Protein content of a membrane fraction from wild-type mouse hearts [1-222 of 2668]

Wild-type mouse hearts were ground frozen and homogenised. Nuclei and debris were removed at low speed, and membranes were then pelleted by ultracentrifugation and analysed by label-free mass spectrometry. The fraction serves as the control for hearts lacking the triadin antisense RNA Trdn-as.

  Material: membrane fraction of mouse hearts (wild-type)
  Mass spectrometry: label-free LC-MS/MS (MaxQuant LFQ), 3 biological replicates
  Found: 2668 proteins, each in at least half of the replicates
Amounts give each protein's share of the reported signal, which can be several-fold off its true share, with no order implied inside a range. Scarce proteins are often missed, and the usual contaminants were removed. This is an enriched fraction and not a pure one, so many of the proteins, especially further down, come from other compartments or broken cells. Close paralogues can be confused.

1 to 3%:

| gene name | protein | annotated in |
| --- | --- | --- |
| Atp5f1a | ATP synthase F(1) complex subunit alpha, mitochondrial | mitochondrion and cell membrane |
| Atp5f1b | ATP synthase F(1) complex catalytic subunit beta, mitochondrial | mitochondrion |
| Atp5pb | ATP synthase peripheral stalk subunit b, mitochondrial | mitochondrion |
| Cox4i1 | Cytochrome c oxidase subunit 4 isoform 1, mitochondrial | mitochondrion |
| Cox5a | Cytochrome c oxidase subunit 5A, mitochondrial | mitochondrion |
| Cox5b | Cytochrome c oxidase subunit 5B, mitochondrial | mitochondrion |
| Mtco2 | Cytochrome c oxidase subunit 2 | mitochondrion |
| Slc25a4 | ADP/ATP translocase 1 | mitochondrion and membrane |

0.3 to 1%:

| gene | name | annotated in |
| --- | --- | --- |
| Acaa2 | 3-ketoacyl-CoA thiolase, mitochondrial | mitochondrion |
| Acsl1 | Long-chain-fatty-acid--CoA ligase 1 | mitochondrion and peroxisome |
| Actc1 | Actin, alpha cardiac muscle 1 | cytoplasm and cytoskeleton |
| Actg1 | Actin, cytoplasmic 2 | cytoplasm and cytoskeleton |
| Ank2 | Ankyrin-2 | cytoplasm and cytoskeleton |
| Atp1a1 | Sodium/potassium-transporting ATPase subunit alpha-1 | cell membrane and basolateral cell membrane |
| Atp2a2 | Sarcoplasmic/endoplasmic reticulum calcium ATPase 2 | endoplasmic reticulum and sarcoplasmic reticulum membrane |
| Atp5f1c | ATP synthase F(1) complex subunit gamma, mitochondrial | mitochondrion |
| Atp5f1d | ATP synthase F(1) complex subunit delta, mitochondrial | mitochondrion |
| Atp5f1e | ATP synthase F(1) complex subunit epsilon, mitochondrial | mitochondrion |
| Atp5mc1/Atp5mc3/Atp5mc2 | ATP synthase F(0) complex subunit C1, mitochondrial | mitochondrion |
| Atp5me | ATP synthase F(0) complex subunit e, mitochondrial | mitochondrion |
| Atp5mf | ATP synthase F(0) complex subunit f, mitochondrial | mitochondrion |
| Atp5mg | ATP synthase F(0) complex subunit g, mitochondrial | mitochondrion |
| Atp5mj | ATP synthase F(0) complex subunit j, mitochondrial | mitochondrion |
| Atp5pd | ATP synthase peripheral stalk subunit d, mitochondrial | mitochondrion |
| Atp5pf | ATP synthase peripheral stalk subunit F6, mitochondrial | mitochondrion |
| Atp5po | ATP synthase peripheral stalk subunit OSCP, mitochondrial | mitochondrion |
| Cisd1 | CDGSH iron-sulfur domain-containing protein 1 | mitochondrion |
| Ckm | Creatine kinase M-type | cytoplasm |
| Ckmt2 | Creatine kinase S-type, mitochondrial | mitochondrion |
| Cox6b1 | Cytochrome c oxidase subunit 6B1 | mitochondrion |
| Cox6c | Cytochrome c oxidase subunit 6C | mitochondrion |
| Cox7a1 | Cytochrome c oxidase subunit 7A1, mitochondrial | mitochondrion |
| Cs | Citrate synthase, mitochondrial | mitochondrion |
| Cyc1 | Cytochrome c1, heme protein, mitochondrial | mitochondrion |
| Cycs | Cytochrome c, somatic | mitochondrion |
| Decr1 | 2,4-dienoyl-CoA reductase [(3E)-enoyl-CoA-producing], mitochondrial | mitochondrion |
| Dlat | Dihydrolipoyllysine-residue acetyltransferase component of pyruvate dehydrogenase complex, mitochondrial | mitochondrion |
| Etfdh | Electron transfer flavoprotein-ubiquinone oxidoreductase, mitochondrial | mitochondrion |
| Fabp3 | Fatty acid-binding protein, heart | cytoplasm |
| Fh | Fumarate hydratase, mitochondrial | mitochondrion and cytoplasm |
| Gapdh | Glyceraldehyde-3-phosphate dehydrogenase | cytoplasm and cytosol |
| Got2 | Aspartate aminotransferase, mitochondrial | mitochondrion and cell membrane |
| Hadha | Trifunctional enzyme subunit alpha, mitochondrial | mitochondrion |
| Hadhb | Trifunctional enzyme subunit beta, mitochondrial | mitochondrion and endoplasmic reticulum |
| Hsd17b10 | 3-hydroxyacyl-CoA dehydrogenase type-2 | mitochondrion |
| Hspa8 | Heat shock cognate 71 kDa protein | cytoplasm and melanosome |
| Idh2 | Isocitrate dehydrogenase [NADP], mitochondrial | mitochondrion |
| Immt | MICOS complex subunit Mic60 | mitochondrion |
| Mb | Myoglobin | cytoplasm and sarcoplasm |
| Mdh1 | Malate dehydrogenase, cytoplasmic | cytoplasm and cytosol |
| Mdh2 | Malate dehydrogenase, mitochondrial | mitochondrion |
| Mtatp8 | ATP synthase F(0) complex subunit 8 | mitochondrion |
| Ndufa10 | NADH dehydrogenase [ubiquinone] 1 alpha subcomplex subunit 10, mitochondrial | mitochondrion |
| Ndufa13 | NADH dehydrogenase [ubiquinone] 1 alpha subcomplex subunit 13 | mitochondrion and nucleus |
| Ndufa3 | NADH dehydrogenase [ubiquinone] 1 alpha subcomplex subunit 3 | mitochondrion |
| Ndufa4 | Cytochrome c oxidase subunit NDUFA4 | mitochondrion |
| Ndufa7 | NADH dehydrogenase [ubiquinone] 1 alpha subcomplex subunit 7 | mitochondrion |
| Ndufa8 | NADH dehydrogenase [ubiquinone] 1 alpha subcomplex subunit 8 | mitochondrion |
| Ndufa9 | NADH dehydrogenase [ubiquinone] 1 alpha subcomplex subunit 9, mitochondrial | mitochondrion |
| Ndufab1 | Acyl carrier protein, mitochondrial | mitochondrion |
| Ndufc2 | NADH dehydrogenase [ubiquinone] 1 subunit C2 | mitochondrion |
| Ndufs1 | NADH-ubiquinone oxidoreductase 75 kDa subunit, mitochondrial | mitochondrion |
| Ndufs2 | NADH dehydrogenase [ubiquinone] iron-sulfur protein 2, mitochondrial | mitochondrion |
| Ndufs4 | NADH dehydrogenase [ubiquinone] iron-sulfur protein 4, mitochondrial | mitochondrion |
| Ndufs5 | NADH dehydrogenase [ubiquinone] iron-sulfur protein 5 | mitochondrion |
| Ndufs6 | NADH dehydrogenase [ubiquinone] iron-sulfur protein 6, mitochondrial | mitochondrion |
| Ndufv1 | NADH dehydrogenase [ubiquinone] flavoprotein 1, mitochondrial | mitochondrion |
| Ndufv2 | NADH dehydrogenase [ubiquinone] flavoprotein 2, mitochondrial | mitochondrion |
| Ogdh | 2-oxoglutarate dehydrogenase complex component E1 | mitochondrion and nucleus |
| Pdha1 | Pyruvate dehydrogenase E1 component subunit alpha, somatic form, mitochondrial | mitochondrion |
| Pdhb | Pyruvate dehydrogenase E1 component subunit beta, mitochondrial | mitochondrion |
| Psmd4 | 26S proteasome non-ATPase regulatory subunit 4 |  |
| Sdha | Succinate dehydrogenase [ubiquinone] flavoprotein subunit, mitochondrial | mitochondrion |
| Sdhb | Succinate dehydrogenase [ubiquinone] iron-sulfur subunit, mitochondrial | mitochondrion |
| Sec31b | Protein transport protein Sec31B | cytoplasm and cytoplasmic vesicle |
| Slc25a11 | Mitochondrial 2-oxoglutarate/malate carrier protein | mitochondrion |
| Slc25a3 | Solute carrier family 25 member 3 |  |
| Slc25a5 | ADP/ATP translocase 2 | mitochondrion and membrane |
| Uqcrb | Cytochrome b-c1 complex subunit 7 | mitochondrion |
| Uqcrc1 | Cytochrome b-c1 complex subunit 1, mitochondrial | mitochondrion |
| Uqcrc2 | Cytochrome b-c1 complex subunit 2, mitochondrial | mitochondrion |
| Uqcrfs1 | Cytochrome b-c1 complex subunit Rieske, mitochondrial | mitochondrion |
| Uqcrq | Cytochrome b-c1 complex subunit 8 | mitochondrion |
| Vdac1 | Non-selective voltage-gated ion channel VDAC1 | mitochondrion and cell membrane |

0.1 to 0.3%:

| gene | protein | annotated in |
| --- | --- | --- |
| Acadl | Long-chain specific acyl-CoA dehydrogenase, mitochondrial |  |
| Acadm | Medium-chain specific acyl-CoA dehydrogenase, mitochondrial | mitochondrion |
| Acads | Short-chain specific acyl-CoA dehydrogenase, mitochondrial | mitochondrion |
| Acadvl | Very long-chain specific acyl-CoA dehydrogenase, mitochondrial | mitochondrion |
| Acat1 | Acetyl-CoA acetyltransferase, mitochondrial | mitochondrion |
| Aco2 | Aconitate hydratase, mitochondrial | mitochondrion |
| Afg3l2 | Mitochondrial inner membrane m-AAA protease component AFG3L2 | mitochondrion |
| Agk | Acylglycerol kinase, mitochondrial | mitochondrion |
| Ahnak | AHNAK nucleoprotein |  |
| Aifm1 | Apoptosis-inducing factor 1, mitochondrial | mitochondrion and cytoplasm |
| Aimp1 | Aminoacyl tRNA synthase complex-interacting multifunctional protein 1 | nucleus and cytoplasm |
| Alb | Albumin | secreted |
| Aldoa | Fructose-bisphosphate aldolase A | cytoplasm and myofibril |
| Apoo | MICOS complex subunit Mic26 | mitochondrion and endoplasmic reticulum |
| Atp1b1 | Sodium/potassium-transporting ATPase subunit beta-1 | cell membrane and apical cell membrane |
| Atp5if1 | ATPase inhibitor, mitochondrial | mitochondrion |
| Atp5mk | ATP synthase F(0) complex subunit k, mitochondrial | mitochondrion |
| Carmil1 | F-actin-uncapping protein LRRC16A | cytoplasm and cytoskeleton |
| Casq2 | Calsequestrin-2 | sarcoplasmic reticulum lumen |
| Cav1 | Caveolin-1 | Golgi and cell membrane |
| Cavin1 | Caveolae-associated protein 1 | membrane and caveola |
| Cd36 | Platelet glycoprotein 4 | cell membrane and apical cell membrane |
| Cenpf | LEK1 |  |
| Chchd3 | MICOS complex subunit Mic19 | mitochondrion and cytoplasm |
| Cox6a2 | Cytochrome c oxidase subunit 6A2, mitochondrial | mitochondrion |
| Cox7a2 | Cytochrome c oxidase subunit 7A2, mitochondrial | mitochondrion |
| Cox7b | Cytochrome c oxidase subunit 7B, mitochondrial | mitochondrion |
| Cox7c | Cytochrome c oxidase subunit 7C, mitochondrial | mitochondrion |
| Cpt1b | Carnitine O-palmitoyltransferase 1, muscle isoform | mitochondrion |
| Cpt2 | Carnitine O-palmitoyltransferase 2, mitochondrial | mitochondrion |
| Cryab | Alpha-crystallin B chain | cytoplasm and cytosol |
| Csrp3 | Cysteine and glycine-rich protein 3 | nucleus and cytoplasm |
| Ctsd | Cathepsin D | lysosome and melanosome |
| Dhrs4 | Dehydrogenase/reductase SDR family member 4 | peroxisome |
| Dld | Dihydrolipoyl dehydrogenase, mitochondrial | mitochondrion and nucleus |
| Dlst | Dihydrolipoyllysine-residue succinyltransferase component of 2-oxoglutarate dehydrogenase complex, mitochondrial | mitochondrion and nucleus |
| Dpep1 | Dipeptidase 1 | apical cell membrane and cell projection |
| Echs1 | Enoyl-CoA hydratase, mitochondrial | mitochondrion |
| Eci1 | Enoyl-CoA delta isomerase 1, mitochondrial | mitochondrion |
| Eef1a2 | Elongation factor 1-alpha 2 | endoplasmic reticulum |
| Ehd2 | EH domain-containing protein 2 | cell membrane and membrane |
| Eno3 | Beta-enolase | cytoplasm |
| Etfa | Electron transfer flavoprotein subunit alpha, mitochondrial | mitochondrion |
| Etfb | Electron transfer flavoprotein subunit beta | mitochondrion |
| Fabp4 | Fatty acid-binding protein, adipocyte | cytoplasm and nucleus |
| Flot2 | Flotillin-2 | cell membrane and membrane |
| Fth1 | Ferritin heavy chain | cytoplasm and cytoplasmic vesicle |
| Gatd3 | Glutamine amidotransferase-like class 1 domain-containing protein 3, mitochondrial | mitochondrion |
| Gsto1 | Glutathione S-transferase omega-1 | cytoplasm and cytosol |
| Hadh | Hydroxyacyl-coenzyme A dehydrogenase, mitochondrial | mitochondrion and nucleus |
| Hk1 | Hexokinase-1 | mitochondrion and cytoplasm |
| Hspa5 | Endoplasmic reticulum chaperone BiP | endoplasmic reticulum and melanosome |
| Hspa9 | Stress-70 protein, mitochondrial | mitochondrion and nucleus |
| Hspd1 | 60 kDa heat shock protein, mitochondrial | mitochondrion |
| Idh3a | Isocitrate dehydrogenase [NAD] subunit alpha, mitochondrial | mitochondrion |
| Idh3b | Isocitrate dehydrogenase [NAD] subunit, mitochondrial |  |
| Idh3g | Isocitrate dehydrogenase [NAD] subunit gamma 1, mitochondrial | mitochondrion |
| Kgd4 | Alpha-ketoglutarate dehydrogenase component 4 | mitochondrion |
| Ldha | L-lactate dehydrogenase A chain | cytoplasm |
| Ldhb | L-lactate dehydrogenase B chain | cytoplasm and mitochondrion |
| Mgst3 | Glutathione S-transferase 3, mitochondrial | mitochondrion |
| Micos10 | MICOS complex subunit Mic10 | mitochondrion |
| Mpc1 | Mitochondrial pyruvate carrier 1 | mitochondrion |
| Mpc2 | Mitochondrial pyruvate carrier 2 | mitochondrion |
| Mtch2 | Mitochondrial carrier homolog 2 | mitochondrion |
| Mtco1 | Cytochrome c oxidase subunit 1 | mitochondrion |
| Mtnd4 | NADH-ubiquinone oxidoreductase chain 4 | mitochondrion |
| Mtnd5 | NADH-ubiquinone oxidoreductase chain 5 | mitochondrion |
| Mtx2 | Metaxin-2 | mitochondrion |
| Myh6 | Myosin-6 | cytoplasm and myofibril |
| Myl3 | Myosin light chain 3 |  |
| Nceh1 | Neutral cholesterol ester hydrolase 1 | cell membrane and microsome |
| Ndrg2 | Protein NDRG2 | cytoplasm and perinuclear region |
| Ndufa1 | NADH dehydrogenase [ubiquinone] 1 alpha subcomplex subunit 1 | mitochondrion |
| Ndufa12 | NADH dehydrogenase [ubiquinone] 1 alpha subcomplex subunit 12 | mitochondrion |
| Ndufa2 | NADH dehydrogenase [ubiquinone] 1 alpha subcomplex subunit 2 | mitochondrion |
| Ndufa5 | NADH dehydrogenase [ubiquinone] 1 alpha subcomplex subunit 5 | mitochondrion |
| Ndufa6 | NADH dehydrogenase [ubiquinone] 1 alpha subcomplex subunit 6 | mitochondrion |
| Ndufb1 | NADH dehydrogenase [ubiquinone] 1 beta subcomplex subunit 1 | mitochondrion |
| Ndufb10 | NADH dehydrogenase [ubiquinone] 1 beta subcomplex subunit 10 | mitochondrion |
| Ndufb11 | NADH dehydrogenase [ubiquinone] 1 beta subcomplex subunit 11, mitochondrial | mitochondrion |
| Ndufb2 | NADH dehydrogenase [ubiquinone] 1 beta subcomplex subunit 2, mitochondrial | mitochondrion |
| Ndufb3 | NADH dehydrogenase [ubiquinone] 1 beta subcomplex subunit 3 | mitochondrion |
| Ndufb4 | NADH dehydrogenase [ubiquinone] 1 beta subcomplex subunit 4 | mitochondrion |
| Ndufb5 | NADH dehydrogenase [ubiquinone] 1 beta subcomplex subunit 5, mitochondrial | mitochondrion |
| Ndufb6 | NADH dehydrogenase [ubiquinone] 1 beta subcomplex subunit 6 | mitochondrion |
| Ndufb7 | NADH dehydrogenase [ubiquinone] 1 beta subcomplex subunit 7 | mitochondrion |
| Ndufb8 | NADH dehydrogenase [ubiquinone] 1 beta subcomplex subunit 8, mitochondrial | mitochondrion |
| Ndufb9 | NADH dehydrogenase [ubiquinone] 1 beta subcomplex subunit 9 | mitochondrion |
| Ndufs3 | NADH dehydrogenase [ubiquinone] iron-sulfur protein 3, mitochondrial | mitochondrion |
| Ndufs7 | NADH dehydrogenase [ubiquinone] iron-sulfur protein 7, mitochondrial | mitochondrion |
| Ndufs8 | NADH dehydrogenase [ubiquinone] iron-sulfur protein 8, mitochondrial | mitochondrion |
| Nipsnap2 | Protein NipSnap homolog 2 | mitochondrion and cytoplasm |
| Pdhx | Pyruvate dehydrogenase protein X component, mitochondrial | mitochondrion |
| Phb1 | Prohibitin 1 | mitochondrion and nucleus |
| Phb2 | Prohibitin-2 | mitochondrion and cytoplasm |
| Pkm | Pyruvate kinase PKM | cytoplasm and nucleus |
| Psmb4 | Proteasome subunit beta type-4 | cytoplasm and nucleus |
| Rab6a | Ras-related protein Rab-6A | Golgi and cytoplasmic vesicle |
| Rap1b | Ras-related protein Rap-1b | cell membrane and cytoplasm |
| Rbpms | RNA-binding protein with multiple splicing | nucleus and cytoplasm |
| S100a1 | Protein S100-A1 | cytoplasm and sarcoplasmic reticulum |
| Samm50 | Sorting and assembly machinery component 50 homolog | mitochondrion and cytoplasm |
| Slc25a12 | Electrogenic aspartate/glutamate antiporter SLC25A12, mitochondrial | mitochondrion |
| Slc25a13 | Electrogenic aspartate/glutamate antiporter SLC25A13, mitochondrial | mitochondrion |
| Slc25a20 | Mitochondrial carnitine/acylcarnitine carrier protein | mitochondrion |
| Sod2 | Superoxide dismutase [Mn], mitochondrial | mitochondrion |
| Srl | Sarcalumenin | sarcoplasmic reticulum lumen and sarcoplasmic reticulum membrane |
| Sucla2 | Succinate--CoA ligase [ADP-forming] subunit beta, mitochondrial | mitochondrion |
| Suclg1 | Succinate--CoA ligase [ADP/GDP-forming] subunit alpha, mitochondrial | mitochondrion |
| Tnni3 | Troponin I, cardiac muscle |  |
| Tnnt2 | Troponin T, cardiac muscle |  |
| Trim72 | Tripartite motif-containing protein 72 | cell membrane and sarcolemma |
| Uqcr10 | Cytochrome b-c1 complex subunit 9 | mitochondrion |
| Uqcrh | Cytochrome b-c1 complex subunit 6, mitochondrial | mitochondrion |
| Vdac2 | Non-selective voltage-gated ion channel VDAC2 | mitochondrion and membrane |
| Vdac3 | Non-selective voltage-gated ion channel VDAC3 | mitochondrion and membrane |

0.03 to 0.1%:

| gene | name | annotated in |
| --- | --- | --- |
| Ak1 | Adenylate kinase isoenzyme 1 | cytoplasm |
| Atxn2l | Ataxin-2-like protein | membrane and cytoplasm |
| Bdh1 | D-beta-hydroxybutyrate dehydrogenase, mitochondrial | mitochondrion |
| Bsg | Basigin | cell membrane and photoreceptor inner segment |
| Cox6a1 | Cytochrome c oxidase subunit 6A1, mitochondrial | mitochondrion |
| Dbt | Lipoamide acyltransferase component of branched-chain alpha-keto acid dehydrogenase complex, mitochondrial | mitochondrion |
| Letm1 | Mitochondrial proton/calcium exchanger protein | mitochondrion |
| Mtfp1 | Mitochondrial fission process protein 1 | mitochondrion |
| Nme2 | Nucleoside diphosphate kinase B | cytoplasm and cell projection |
| Pfkm | ATP-dependent 6-phosphofructokinase, muscle type | cytoplasm and cell projection |
| Pgam2 | Phosphoglycerate mutase 2 |  |
| Rab1a | Ras-related protein Rab-1A | Golgi and endoplasmic reticulum |
| Reep5 | Receptor expression-enhancing protein |  |
| Rplp1 | Large ribosomal subunit protein P1 |  |
| Rps7 | Small ribosomal subunit protein eS7 | cytoplasm and cytoskeleton |
| Rps8 | Small ribosomal subunit protein eS8 | cytoplasm and membrane |
| Sdhc | Succinate dehydrogenase cytochrome b560 subunit, mitochondrial | mitochondrion |
| Tpi1 | Triosephosphate isomerase | cytoplasm |
| Tpm3 | Tropomyosin alpha-3 chain | cytoplasm and cytoskeleton |
| Tubb4b/Tubb4a | Tubulin beta-4B chain | cytoplasm and cytoskeleton |
| Vim | Vimentin | cytoplasm and cytoskeleton |

This is a crude high-speed pellet rather than purified sarcolemma or sarcoplasmic reticulum. It is dominated by mitochondrial inner-membrane proteins: ATP synthase, cytochrome c oxidase, complex III and I subunits, and the ADP/ATP translocases. The sarcoplasmic reticulum calcium pump SERCA2 (Atp2a2) is among the most abundant non-mitochondrial proteins. Myoglobin is carried over from the tissue.